== Tc00.1047053508589.30 Retrotransposon hot spot (RHS) protein, putative, Trypanosoma cruzi ==

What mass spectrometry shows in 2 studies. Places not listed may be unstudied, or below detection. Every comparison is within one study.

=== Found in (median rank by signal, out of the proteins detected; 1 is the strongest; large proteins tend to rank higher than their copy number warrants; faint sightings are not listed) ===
  epimastigotes: no. 1300 of 7500 (1 study)
  cultured cells: no. 1200 of 1900 (1 study)

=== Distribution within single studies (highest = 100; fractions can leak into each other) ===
  epimastigotes 100, trypomastigotes 48, amastigotes 10

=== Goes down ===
  amastigote vs epimastigote stage, in Trypanosoma cruzi CL Brener parasites: 9.5-fold (n=8)